Title: Nuclear segregation protein (NCU05304), Neurospora crassa [Q7S8Z6]

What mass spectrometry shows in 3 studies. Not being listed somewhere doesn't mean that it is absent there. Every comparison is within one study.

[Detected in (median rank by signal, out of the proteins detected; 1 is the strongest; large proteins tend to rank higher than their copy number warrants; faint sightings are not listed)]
mycelium  no. 55 of 3600 (1 study)
conidia  no. 130 of 3600 (1 study)
cultured cells  no. 140 of 3200 (2 studies, 100 to 170)